PA3040 – DUF883 domain-containing protein in Pseudomonas aeruginosa

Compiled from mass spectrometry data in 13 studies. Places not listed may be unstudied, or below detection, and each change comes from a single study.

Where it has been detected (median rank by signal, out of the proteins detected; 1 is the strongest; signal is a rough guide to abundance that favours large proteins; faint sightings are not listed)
* cultured cells	no. 470 of 2800 (9 studies, middle half 390 to 920)
* intracellular in epithelial cells (Pseudomonas aeruginosa with Homo sapiens)	no. 1100 of 4200 (1 study)
* cultured cells (Pseudomonas aeruginosa with Pseudomonas phage WCHPA-P1)	no. 1100 of 3400 (1 study)
* cultured cells (Pseudomonas aeruginosa with Pseudomonas phage phiKZ)	no. 1200 of 3000 (2 studies, 1200 to 1300)

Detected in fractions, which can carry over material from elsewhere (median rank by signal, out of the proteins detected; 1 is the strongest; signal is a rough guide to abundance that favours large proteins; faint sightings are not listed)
* cultured cells, soluble fraction	no. 170 of 2200 (1 study)
* cultured cells, extracellular vesicles	no. 250 of 1200 (1 study)

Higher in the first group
* Pseudomonas aeruginosa clinical isolate LESB58 grown in cation-adjusted Mueller-Hinton broth; carbenicillin (4 h) vs untreated 4 h control: 1.9-fold (n=4)

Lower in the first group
* Pseudomonas aeruginosa clinical isolate LESB58 grown in cation-adjusted Mueller-Hinton broth; aztreonam (4 h) vs untreated 4 h control: 1.6-fold (n=4)
* Pseudomonas aeruginosa cultured in LB medium to early stationary phase; oxaborole-resistant mutant 11 vs wild type: 1.5-fold (n=4)